**Lin28a – Protein lin-28 homolog A in Mus musculus [Q8K3Y3]**

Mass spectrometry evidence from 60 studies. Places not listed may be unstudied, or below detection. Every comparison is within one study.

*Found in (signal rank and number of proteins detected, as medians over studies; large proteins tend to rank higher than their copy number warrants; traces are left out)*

* pluripotent stem cells | rank 250 of 7000 (1 study)
* retinal progenitor cells | rank 210 of 4700 (1 study)
* embryo | rank 370 of 5700 (1 study)
* head | rank 530 of 5800 (1 study)
* embryonic stem cells | rank 710 of 4900 (26 studies, middle half 570 to 1000)
* posterior presomitic mesoderm | rank 900 of 7400 (1 study)
* gastruloids | rank 820 of 5000 (1 study)
* somites | rank 1200 of 7500 (1 study)
* anterior presomitic mesoderm | rank 1200 of 7500 (1 study)
* Neuro-2a cells | rank 1300 of 6900 (3 studies, 1100 to 1600)
* CGR8 cells | rank 1300 of 6000 (1 study)
* oocytes | rank 1600 of 4700 (2 studies, 1500 to 1700)
* blood progenitor cells | rank 2200 of 8300 (1 study)
* blastocyst | rank 2000 of 5200 (2 studies, 1200 to 2700)
* spermatogonia | rank 2100 of 5900 (2 studies, 710 to 3500)
* testis | rank 3300 of 8900 (2 studies, 2800 to 3800)
* mini-oocytes | rank 3800 of 6000 (1 study)

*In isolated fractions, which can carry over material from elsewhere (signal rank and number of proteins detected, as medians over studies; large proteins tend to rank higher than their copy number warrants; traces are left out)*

* pluripotent stem cells, chromatin | rank 180 of 5600 (1 study)
* embryonic stem cells, acid-extracted histones | rank 120 of 720 (2 studies, 57 to 180)
* embryonic stem cells, mitotic chromosomes | rank 270 of 3100 (1 study)
* embryonic stem cells, ribosome pellet | rank 180 of 730 (1 study)
* embryonic stem cells, ribosome-associated proteins | rank 180 of 730 (1 study)
* embryonic stem cells, nucleus | rank 570 of 4200 (3 studies, 360 to 990)
* embryonic stem cells, chromatin | rank 540 of 3400 (6 studies, 54 to 730)
* epiblast stem cells, chromatin | rank 620 of 4000 (1 study)
* embryonic stem cells, cytosol | rank 610 of 3300 (1 study)
* embryonic stem cells, nuclear extract | rank 590 of 2700 (1 study)
* early differentiated embryonic stem cells, chromatin | rank 1100 of 4200 (1 study)
* stem cells, chromatin | rank 1300 of 4600 (1 study)

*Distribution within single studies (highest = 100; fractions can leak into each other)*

* blastocyst 100, late 1-cell embryo 50, 8-cell embryo 39, MII oocytes 38, down to morula 29

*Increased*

* 24 h of epiblast-like cell induction vs untreated, in mouse embryonic stem cells (E14TG2a) differentiated towards epiblast-like cells: 2.7x (n=4)
* 48 h of epiblast-like cell induction vs untreated, in mouse embryonic stem cells (E14TG2a) differentiated towards epiblast-like cells: 5.3x (n=4)
* 72 h of epiblast-like cell induction vs untreated, in mouse embryonic stem cells (E14TG2a) differentiated towards epiblast-like cells: 6x (n=4)
* serum/LIF steady state vs 2iL ground state, in mouse E14Tg2a embryonic stem cells: 13x (n=3)
* epiblast-like stem cells (72 h) vs 2iL ground state, in mouse E14Tg2a embryonic stem cells: 8.9x (n=3)
* 2iL to serum/LIF for 1 day vs 2iL, in mouse E14Tg2a embryonic stem cells: 5.3x (n=3)
* 2iL to serum/LIF for 3 days vs 2iL, in mouse E14Tg2a embryonic stem cells: 9.8x (n=3); this study has 3 more such comparisons
* 48 h vs 0 h, in mouse embryonic stem cell-derived gastruloids: 1.5x (n=3)
* 72 h vs 0 h, in mouse embryonic stem cell-derived gastruloids: 2.1x (n=3)
* 96 h vs 0 h, in mouse embryonic stem cell-derived gastruloids: 1.7x (n=3)
* 120 h vs 0 h, in mouse embryonic stem cell-derived gastruloids: 2x (n=3)
* 4F mini-oocytes (day 21) vs in vivo fully grown oocytes, in oocyte-like cells (mini-oocytes) induced in culture from mouse embryonic stem cells vs fully grown oocytes collected from ovaries of mice: 1.9x (n=3)

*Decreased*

* CPT1 inhibitor vs none, both under mTOR inhibitor for 5 days, in single pre-implantation mouse embryos: 1.8x (n=4)
* FOXO inhibitor vs none, both with L-carnitine under mTOR inhibitor for 5 days, in single pre-implantation mouse embryos: 1.8x (n=5)
* 2i + LIF medium vs serum + LIF medium, in chromatin purified by SPACE from 46C mouse embryonic stem cells: 11x (n=2)
* 2i + LIF medium vs serum + LIF medium, in 46C mouse embryonic stem cells: 2.6x (n=2)
* Mettl9 knockout vs wild type, in neural stem cells differentiated in culture from mouse E14 embryonic stem cells: 1.5x (n=3)
* postnatal day 15 vs day 10, in oocytes isolated from mouse ovaries: 1.6x (n=6)

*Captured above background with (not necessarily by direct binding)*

* FUS pull-down vs control pull-down, in affinity pull-downs from cultured mouse cells: 4.1x (n=4)
* Mta2-GFP pull-down vs untagged control pull-down, both after Mbd3 deletion, in anti-GFP pull-downs from nuclear extracts of mouse E14 embryonic stem cells: quantified only in Mta2 bait Mbd3 deleted (n=3, technical repeats)
* FLAG-Eif4a2 isoform 1 pull-down vs empty FLAG vector, in anti-FLAG pull-downs from Eif4a2-knockout mouse embryonic stem cells: 23x (n=3)
* DPPA3-FLAG anti-FLAG pull-down vs control IgG, in anti-FLAG pull-downs from formaldehyde-crosslinked doxycycline-inducible Dppa3-FLAG mouse embryonic stem cells: 2.2x (n=3)
* tagged Ago2 pull-down vs untagged control, in anti-FLAG immunoprecipitates from mouse embryonic stem cells: quantified only in Ago2 bait (n=3)
* EU-labelled vs no-EU control, 0 h of NANOG degradation, in EU-RNA click-chemistry pull-downs from mouse embryonic stem cells: quantified only in EU 0 h (n=3)
* EU-labelled vs no-EU control, 2 h of NANOG degradation, in EU-RNA click-chemistry pull-downs from mouse embryonic stem cells: 3x (n=3)
* EU-labelled vs no-EU control, 6 h of NANOG degradation, in EU-RNA click-chemistry pull-downs from mouse embryonic stem cells: 3.4x (n=3)
* wild-type SFPQ pull-down vs empty vector, in co-immunoprecipitations from mouse N2A cells expressing HA-tagged human SFPQ variants or empty vector: 2.4x (n=4)
* altSFPQ pull-down vs empty vector, in co-immunoprecipitations from mouse N2A cells expressing HA-tagged human SFPQ variants or empty vector: 2.7x (n=4)
* NLS-truncated SFPQ pull-down vs empty vector, in co-immunoprecipitations from mouse N2A cells expressing HA-tagged human SFPQ variants or empty vector: 2.2x (n=4)

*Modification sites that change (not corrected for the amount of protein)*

* S200 phosphorylation (Q8K3Y3): 4OHT induction of cRAF-ErT2 (2 h) vs non-induced, both with DMSO, in Erk1-knockout, Erk2-null mouse embryonic stem cells expressing analogue-sensitive Erk2 Q103A and inducible cRAF-ErT2: 2.3x higher (n=3)
* S200 phosphorylation (Q8K3Y3): 1-NM-PP1 vs DMSO pretreatment, both with 4OHT induction, in Erk1-knockout, Erk2-null mouse embryonic stem cells expressing analogue-sensitive Erk2 Q103A and inducible cRAF-ErT2: 1.6x lower (n=3)
* S3 phosphorylation (Q8K3Y3): 72 h of epiblast-like cell induction vs untreated, in mouse embryonic stem cells (E14TG2a) differentiated towards epiblast-like cells: 3.6x higher (n=4)